## Proteins in the chromatin fraction of G2-arrested chicken DT40 cells expressing Halo-tagged CAP-H2 (rows 1–250 of 3754)

These are chicken DT40 B-lymphoma cells in which CDK1 has been replaced by an analog-sensitive form, so that the inhibitor 1NM-PP1 holds them in G2 before mitotic entry. The line carries a Halo tag on CAP-H2, the kleisin subunit of condensin II, which resides in the nucleus during interphase and starts compacting chromosomes in prophase. Chromatin was purified by ChEP, a formaldehyde-crosslinking and stringent-wash procedure that enriches proteins bound to DNA.

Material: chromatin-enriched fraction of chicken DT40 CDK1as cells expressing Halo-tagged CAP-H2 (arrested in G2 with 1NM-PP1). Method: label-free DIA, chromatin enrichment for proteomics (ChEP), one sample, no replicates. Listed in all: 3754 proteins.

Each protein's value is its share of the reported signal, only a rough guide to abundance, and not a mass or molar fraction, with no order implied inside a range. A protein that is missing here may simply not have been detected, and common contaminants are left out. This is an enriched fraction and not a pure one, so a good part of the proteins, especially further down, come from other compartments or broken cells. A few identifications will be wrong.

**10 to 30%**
gene	protein_id	name	usual_location
H2A-IX	P70082	Histone H2A.J	nucleus and chromosome
H2B-VIII	Q9PSW9	Histone H2B 8	nucleus and chromosome
H3-I	P84229	Histone H3.2	nucleus and chromosome

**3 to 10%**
gene	protein_id	description
H4-I	P62801	Histone H4
HIST1H110	A0A8V0YDC1	Histone cluster 1, H1.10 (similar to human histone cluster 1, class H1s)

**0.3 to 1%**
id	protein_id	protein_name	usual_location
ACTG1	Q5ZMQ2	Actin, cytoplasmic 2	cytoplasm and cytoskeleton
GAPDH	P00356	Glyceraldehyde-3-phosphate dehydrogenase	cytoplasm and cytosol
H2AZ2	P02272	Histone H2A.V	nucleus and chromosome
H2B-VII	P0C1H5	Histone H2B 7	nucleus and chromosome
HNRNPA2B1	Q5ZME1	Heteroous nuclear ribonucleoprotein A2/B1	
NCL	P15771	Nucleolin	nucleus and nucleolus
P08288	P08288	Histone H1.11R	nucleus and chromosome
PPIA	A0A8V0Z0N7	Peptidyl-prolyl cis-trans isomerase	
RPS27A	P79781	Ubiquitin-ribosomal protein eS31 fusion protein	cytoplasm and nucleus
TOP2A	A0A8V0ZR37	DNA topoisomerase 2	

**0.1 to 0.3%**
gene	accession	description
ACIN1	A0A8V0XM45	SAP domain-containing protein
AHCY	A0A8V0ZZJ0	Adenosylhomocysteinase
CHD4	A0A8V0ZGB8	DNA helicase
DDX21	A0A8V0ZUQ0	RNA helicase
DDX24	A0A8V0Z289	ATP-dependent RNA helicase
DDX5	A0A3S5ZPN3	Probable ATP-dependent RNA helicase DDX5
DHX15	F1NHI3	RNA helicase
EEF1A	Q90835	Elongation factor 1-alpha 1
EIF4A3	Q5ZM36	Eukaryotic initiation factor 4A-III
ENO1	P51913	Alpha-enolase
H2AFX	A0A1L1RNY8	Histone H2A
HMGB1	Q9YH06	High mobility group protein B1
HMGN2	P02314	Non-histone chromosomal protein HMG-17
HNRNPA1	A0A8V0ZRC6	Heteroous nuclear ribonucleoprotein A1
HNRNPA3	A0A1D5PXH1	Heterogeneous nuclear ribonucleoprotein A3
HNRNPC	A0A8V0X7I3	RRM domain-containing protein
HNRNPDL	Q5ZI72	Heterogeneous nuclear ribonucleoprotein D-like
HNRNPH1	A0A8V0YJ12	Heteroous nuclear ribonucleoprotein H1
HNRNPM	A0A8V1AIA0	Heteroous nuclear ribonucleoprotein M
HNRNPU	A0A8V0XYP5	Heterogeneous nuclear ribonucleoprotein U
HSP90AA1	P11501	Heat shock protein HSP 90-alpha
HSPA8	A0A8V1A5Y2	Heat shock 70kDa protein 8
KHSRP	Q8UVD9	Far upstream element-binding protein 2
LMNB1	A0A8V0YN43	Lamin B1
LMNB2	A0A3Q2U596	Lamin B2
LOC100857858	A0A8V0ZZ89	Tubulin alpha chain
MATR3	A0A8V0XTL6	Matrin 3
MCM2	A0A8V1AFJ9	DNA replication licensing factor MCM2
MCM5	Q5ZKL0	DNA replication licensing factor MCM5
MCM6	A0A8V0ZC95	DNA replication licensing factor MCM6
MKI67	A0A8V0XI12	FHA domain-containing protein
NONO	A0A8V0YZ19	Non-POU domain containing, octamer-binding
NPM1	A0A8V0Y5D3	Nucleophosmin
P08285	P08285	Histone H1.03
PARP1	A0A8V0Z8L1	Poly [ADP-ribose] polymerase
PCBP2	A0A8V1A118	Poly(rC) binding protein 2
PGK	P51903	Phosphoglycerate kinase
PKLR	A0A8V0ZG96	Pyruvate kinase
PRDX1	P0CB50	Peroxiredoxin-1
PTBP1	A0A8V1ABY0	Polypyrimidine tract-binding protein 1
RAN	P42558	GTP-binding nuclear protein Ran
RBMXL3	F1NCI5	Heterogeneous nuclear ribonucleoprotein A0
RPS14	Q5ZHW8	Ribosomal protein S14
SF3B3	A0A1D6UPS9	Splicing factor 3B subunit 3
SFPQ	A0A1D5P8I3	Splicing factor proline and glutamine rich
SNW1	A0A8V0XNZ1	SNW domain-containing protein 1
SRSF1	Q5ZML3	Serine/arginine-rich splicing factor 1
SRSF3	E1C8Y9	Serine and arginine rich splicing factor 3
SRSF6	A0A8V1A601	Serine and arginine rich splicing factor 6
SRSF7	A0A1D5PX32	SRSF7 factor
SSRP1	Q04678	FACT complex subunit SSRP1
SUMO1	Q8QGH2	Small ubiquitin-related modifier 1
TCOF1	A0A8V0YL15	Treacle ribosome biosis factor 1
THRAP3	F1NY54	Thyroid hormone receptor associated protein 3
TUBB2A	A0A8V0YNJ4	Tubulin beta chain

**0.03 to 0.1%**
gene_name	protein_id	description
A0A8V0X009	A0A8V0X009	FACT complex subunit Spt16 N-terminal lobe domain-containing protein
A0A8V0X2U7	A0A8V0X2U7	FACT complex subunit
A0A8V0X5A6	A0A8V0X5A6	MCM N-terminal domain-containing protein
A0A8V0X950	A0A8V0X950	rRNA 2'-O-methyltransferase fibrillarin
A0A8V0Y1R2	A0A8V0Y1R2	Ribonucloprotein
A0A8V1A154	A0A8V1A154	LIM zinc-binding domain-containing protein
ALYREF	E1C2L5	Aly/REF export factor
ANP32A	A0A8V0Z1K7	Acidic leucine-rich nuclear phosphoprotein 32 family member
AQR	A0A8V0XHD1	Aquarius intron-binding spliceosomal factor
ARID1B	A0A8V0XLF1	AT-rich interaction domain 1B
ASNS	Q5ZJU3	Asparagine synthetase [glutamine-hydrolyzing]
ATF7IP	Q5ZIE8	Activating transcription factor 7-interacting protein 1
BRD2	A0A8V0XJ66	Bromodomain-containing protein 2
CBR4	A0A8V0XZX3	3-ketoacyl-[acyl-carrier-protein] reductase beta subunit
CCAR1	A0A8V0ZTK7	Cell division cycle and apoptosis regulator 1
CCDC12	A0A8V1A614	Coiled-coil domain containing 12
CCNB3	A0A8V0YTT3	Cyclin B3
CCT2	A0A8V0YCP2	T-complex protein 1 subunit beta
CCT3	A0A8V1ACX6	T-complex protein 1 subunit gamma
CCT4	A0A8V0Z812	T-complex protein 1 subunit delta
CCT5	Q5F411	T-complex protein 1 subunit epsilon
CCT7	Q5ZJK8	T-complex protein 1 subunit eta
CDC5L	A0A8V0XY25	Cell division cycle 5 like
CDK10	A0A3Q2UI62	Cyclin dependent kinase 10
CLIC2	A0A8V0YJY3	Chloride intracellular channel protein
CPSF6	Q5ZL34	Cleavage and polyadenylation specificity factor subunit 6
CSE1L	A0A8V0ZVB3	Exportin-2
CSTF2	A0A8V0YX48	Cleavage stimulation factor subunit 2
CTBPL	A0A8V0YGR7	C-terminal binding protein-like
CWC15	E1C8V6	CWC15 spliceosome associated protein homolog
DAZAP1	Q5ZM92	DAZ associated protein 1
DDB1	Q805F9	DNA damage-binding protein 1
DDX17	A0A1D5PD32	DEAD-box helicase 17
DDX27	A0A8V0YNF9	RNA helicase
DDX39B	Q5ZHZ0	Spliceosome RNA helicase DDX39B
DDX46	E1BSC0	ATP-dependent RNA helicase
DDX47	Q5ZLB0	RNA helicase
DEK	A0A8V0Y1P8	DEK proto-onco
DEPDC1	A0A3Q2TSI6	DEP domain containing 1
DIS3	A0A8V0X405	DIS3 homolog, exosome endoribonuclease and 3'-5' exoribonuclease
DKC1	A0A8V0YSM8	Dyskerin pseudouridine synthase 1
DLGAP5	A0A8V0Z0R6	DLG associated protein 5
DNTTIP2	A0A8V0ZY18	Deoxynucleotidyltransferase terminal interacting protein 2
DSTN	P18359	Destrin
EEF2	A0A8V1A5F0	Eukaryotic translation elongation factor 2
EFTUD2	Q5F3X4	116 kDa U5 small nuclear ribonucleoprotein component
EIF4A2	Q8JFP1	Eukaryotic initiation factor 4A-II
EIF4H	A0A8V1ANP9	Eukaryotic translation initiation factor 4H
EIF5A1	Q09121	Eukaryotic translation initiation factor 5A-1
FEN1	Q5ZLN4	Flap endonuclease 1
FKBP4	A0A3Q2U9P1	peptidylprolyl isomerase
FUBP1	A0A8V0ZP79	Far upstream element binding protein 1
GATAD2A	A0A1D5PFQ6	GATA zinc finger domain containing 2A
GMPS	F1NAQ8	GMP synthase (glutamine-hydrolyzing)
GTPBP4	A0A8V0XI23	GTP binding protein 4
HDAC1	P56517	Histone deacetylase 1
HDGF	A0A8V1AE27	Heparin binding growth factor
HMGB2	F1NPU8	High mobility group protein B2
HMGB3	P40618	High mobility group protein B3
HNRNPAB	A0A8V0YRG0	Heteroous nuclear ribonucleoprotein A/B
HNRNPH3	A0A8V0ZTM4	Heteroous nuclear ribonucleoprotein H3
HNRNPK	A0A8V0YW88	Heterogeneous nuclear ribonucleoprotein K
HNRNPR	A0A8V0YGA1	Heteroous nuclear ribonucleoprotein R
HP1BP3	Q5ZM33	Heterochromatin protein 1-binding protein 3
HSP90B1	P08110	Endoplasmin
IK	Q5ZHM2	IK cytokine
IKZF1	A0A8V0X0Q9	IKAROS family zinc finger 1
KHDRBS1	A0A8V0YTR7	KH RNA binding domain containing, signal transduction associated 1
KIF20A	A0A8V0Y8C8	Kinesin-like protein
KIF4B	A0A8V0YWI6	Kinesin family member 4B
KIFC1	A0A8V0XHD4	Kinesin-like protein
KPNB1	A0A8V0ZPQ5	Karyopherin subunit beta 1
LBR	A0A8V0YXW8	Delta(14)-sterol reductase LBR
LOC100859276	A0A8V0X364	RNA binding motif protein 4B
LOC101749377	A0A8V0Y526	Heterogeneous nuclear ribonucleoprotein L
LOC107050620	A0A8V0X3G7	CWF21 domain-containing protein
LOC107051197	A0A8V0X785	Peter pan homolog
LOC121107213	A0A8V1AKD9	Borealin
LOC121111746	A0A8V1A3E8	H1.10 linker histone
LOC776067	A0A8V0YKW9	RAN binding protein 2
MACROH2A1	O93327	Core histone macro-H2A.1
MCM3	F1NFJ0	DNA replication licensing factor MCM3
MCM4	A0A8V0XLC7	DNA replication licensing factor MCM4
MDN1	A0A8V0XG49	Midasin
MRI1	A0A8V0XJU7	Methylthioribose-1-phosphate isomerase
MSH6	A0A8V0ZA96	DNA mismatch repair protein
MVD	A0A8V0Y2W7	Diphosphomevalonate decarboxylase
MYBBP1A	A0A8V1AI99	MYB binding protein 1a
NAT10	A0A8V1A820	RNA cytidine acetyltransferase
NOL6	A0A8V0Y6V2	Nucleolar protein 6
NOLC1	A0A8V0Z6M3	Nucleolar and coiled-body phosphoprotein 1
NOP2	A0A8V0ZNS4	NOP2 nucleolar protein
NOP56	A0A8V0XR62	Nucleolar protein 56
NOP58	A0A8V1A6A3	NOP58 ribonucleoprotein
NPM3	A0A8V0ZN24	Nucleophosmin/nucleoplasmin 3
NUP153	A0A8V0YGY2	Nucleoporin 153
NUP160	A0A8V0ZYG0	Nucleoporin 160
NUP210	A0A8V1A6M1	Nucleoporin 210
NUP93	A0A8V1A4I4	Nuclear pore complex protein Nup93
NUSAP1	Q5ZJU5	Nucleolar and spindle-associated protein 1
P08284	P08284	Histone H1.01
P09244	P09244	Tubulin beta-7 chain
P09987	P09987	Histone H1
PBRM1	A0A8V1AEQ7	Polybromo 1
PCNA	Q9DEA3	Proliferating cell nuclear antigen
PGM1	A0A8V1A185	Phosphoglucomutase-1
PNN	E1C2F2	Pinin
PPIG	A0A8V0ZU13	peptidylprolyl isomerase
PPP1CA	A0A8V0ZWA8	Serine/threonine-protein phosphatase
PRPF19	A0A1D5PZS0	Pre-mRNA-processing factor 19
PRPF4	A0A8V1AGK5	Pre-mRNA processing factor 4
PRPF6	A0A8V0ZIL6	Pre-mRNA-processing factor 6
PRPF8	A0A8V1ACE0	Pre-mRNA processing factor 8
PSPC1	Q5ZK88	Paraspeckle component 1
PTPN1	O13016	Tyrosine-protein phosphatase non-receptor type 1
PUF60	A0A8V0XZS1	Poly(U) binding splicing factor 60
RBBP4	Q9W7I5	Histone-binding protein RBBP4
RBM12B	Q5ZHZ9	RNA binding motif protein 12B
RBM14	A0A8V0X366	RNA binding motif protein 14
RBM22	F1NMD7	Pre-mRNA-splicing factor RBM22
RBM23	E1BRU3	RNA binding motif protein 39
RBM25	A0A8V0ZFJ7	RNA binding motif protein 25
RBM8A	A0A8V1ADP2	RNA binding motif protein 8A
RBMXL1	F1NZD3	RNA binding motif protein, X-linked like 1
RCC1	A0A8V0Z0C9	Regulator of chromosome condensation 1
RCC2	A0A8V0ZE79	Regulator of chromosome condensation 2
RNASEH2B	A0A8V0XEJ9	Ribonuclease H2 subunit B
RPL22	Q98TF8	Large ribosomal subunit protein eL22
RPRD1B	A0A8V0YTG0	Regulation of nuclear pre-mRNA domain containing 1B
RPS16	R4GGJ0	Small ribosomal subunit protein uS9
RRP1B	A0A8V0YF84	Ribosomal RNA processing 1B
RRS1	A0A8V0XK68	Ribosome biogenesis regulatory protein
RTF1	A0A8V0ZQL8	RTF1 homolog, Paf1/RNA polymerase II complex component
RUVBL1	A0A8V1AE58	RuvB-like helicase
SAFB	H9L022	Uncharacterized protein
SERPINF1	A0A8V1AK00	Serpin family F member 1
SF3A1	F1NU16	Splicing factor 3a subunit 1
SF3A3	Q5F387	Splicing factor 3a subunit 3
SF3B1	E1C2C3	Splicing factor 3b subunit 1
SMARCA2	A0A1D5PC01	SWI/SNF related, matrix associated, actin dependent regulator of chromatin, subfamily a, member 2
SMARCA5	A0A8V0Y5Z2	SWI/SNF related, matrix associated, actin dependent regulator of chromatin, subfamily a, member 5
SMARCC1	A0A8V1ADU0	SWI/SNF related, matrix associated, actin dependent regulator of chromatin subfamily c member 1
SMC1	Q8AWB7	Structural maintenance of chromosomes protein
SNRNP200	A0A8V0Z655	Activating signal cointegrator 1 complex subunit 3
SNRPB	Q9PV94	Small nuclear ribonucleoprotein-associated protein B'
SON	A0A8V0YE42	SON DNA and RNA binding protein
SRRM1	Q5ZMJ9	Serine/arginine repetitive matrix protein 1
SRSF10	A0A8V0YZE9	Serine/arginine-rich splicing factor 10
SRSF2	P30352	Serine/arginine-rich splicing factor 2
SRSF4	A0A8V0YX41	Serine and arginine rich splicing factor 4
SRSF5A	A0A8V0Z7S3	Serine/arginine-rich splicing factor 5a
STIP1	A0A8V0X7X7	Stress-induced-phosphoprotein 1
SUMO2	Q5ZJM9	Small ubiquitin-related modifier 2
TCERG1	A0A8V0YLI3	Transcription elongation regulator 1
THOC7	F1N915	THO complex subunit 7 homolog
THYN1	A0A8V0ZXE5	Thymocyte nuclear protein 1
TKTL1	F1P1A5	Transketolase
TLN1	A0A8V0Y699	Talin 1
TMPO	A0A8V0YQB2	Thymopoietin
TOP1	A0A8V0ZIW3	DNA topoisomerase I
TP53	P10360	Cellular tumor antigen p53
TPR	A0A8V0ZIK0	Nucleoprotein TPR
TPX2	A0A8V0YGC2	TPX2, microtubule nucleation factor
TRA2A	A0A8V0X8R6	Transformer 2 alpha homolog
TRA2B	A0A8V1A348	Transformer 2 beta homolog
TRRAP	A0A8V0ZNI1	Transformation/transcription domain associated protein
TUBA1A	A0A8V0ZZM1	Tubulin alpha 1a
TUBB4B	A0A8V1AEW4	Tubulin beta chain
U2AF1	A0A8V0YBF7	U2 small nuclear RNA auxiliary factor 1
UBE2D3	A0A8V0YY10	Ubiquitin conjugating enzyme E2 D3
UBE2I	P63283	SUMO-conjugating enzyme UBC9
USP14	A0A8V0XRD1	Ubiquitin carboxyl-terminal hydrolase
USP36	A0A8V1ALD4	Ubiquitin specific peptidase 36
UTP18	A0A8V1AGS5	UTP18 small subunit processome component
VRK1	A0A8V0YTL9	VRK serine/threonine kinase 1
WAPL	A0A8V0Y6K3	WAPL cohesin release factor
WDR75	A0A8V0YHC2	WD repeat domain 75
XPO1	A0A1D5P8H7	Exportin 1
YY2	F1NHV6	YY2 transcription factor
ZNF326	Q5ZJ02	DBIRD complex subunit ZNF326

Core and linker histones, including the variant H2A.Z, head the list, with histone H2AX, the FACT subunit SSRP1, HMGB1, MCM2, lamin B2 and a broad set of hnRNPs and splicing factors further down. Glycolytic enzymes and cytoskeletal proteins are also detected, so this is a chromatin-enriched rather than pure chromatin fraction.